== NFD5 Small ribosomal subunit protein mS77 (rPPR2) in Arabidopsis thaliana [Q8LEZ4] ==

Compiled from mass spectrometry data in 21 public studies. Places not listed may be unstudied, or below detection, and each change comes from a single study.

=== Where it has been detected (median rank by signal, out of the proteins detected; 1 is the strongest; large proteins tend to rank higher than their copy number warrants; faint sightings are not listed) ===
* mature pollen; no. 840 of 3700 (1 study)
* cultured cells; no. 1600 of 5100 (2 studies, 930 to 2300)
* cell suspension culture; no. 2100 of 4800 (1 study)
* root; no. 2700 of 6600 (5 studies, 1600 to 4700)
* whole plant; no. 3600 of 7700 (2 studies, 2400 to 4900)
* seedling; no. 3200 of 5800 (5 studies, 1500 to 4400)
* seed; no. 4400 of 7800 (1 study)

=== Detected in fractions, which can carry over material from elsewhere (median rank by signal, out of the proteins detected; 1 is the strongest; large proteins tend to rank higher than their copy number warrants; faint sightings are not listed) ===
* cultured cells, clathrin-coated vesicles; no. 380 of 3400 (1 study)

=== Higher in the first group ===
* ciaf1-1 mutant vs wild type Col-0, in leaves of mature rosette of Arabidopsis thaliana: 1.3x (n=2)
* lon1-1 mutant vs wild type Col-0, in 8-day-old dark-grown seedlings of Arabidopsis thaliana: 1.7x (n=3)

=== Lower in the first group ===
* Cvi-0 vs Col-0, imbibed seeds, monosomal fraction, in seeds of Arabidopsis thaliana accession Cvi-0 vs seeds of Arabidopsis thaliana accession Col-0: 11x (n=3)

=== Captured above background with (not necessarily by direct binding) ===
* mtIF3-HA pull-down vs wild-type control pull-down, in anti-HA pull-downs from mitochondria purified from Arabidopsis thaliana: 6.4x (n=2)